Hydroxyhexadecanoic acid

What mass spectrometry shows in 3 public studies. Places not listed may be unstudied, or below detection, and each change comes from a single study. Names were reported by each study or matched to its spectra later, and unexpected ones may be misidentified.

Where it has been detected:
  blood serum (Homo sapiens) | 2 studies
  clear cell renal cell carcinoma (Homo sapiens) | 1 study
  kidney (Homo sapiens) | 1 study

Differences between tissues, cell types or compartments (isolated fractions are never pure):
  ccRCC tumour vs adjacent normal kidney, both sampled intraoperatively in vivo, in Homo sapiens: 2.5× higher (n=5)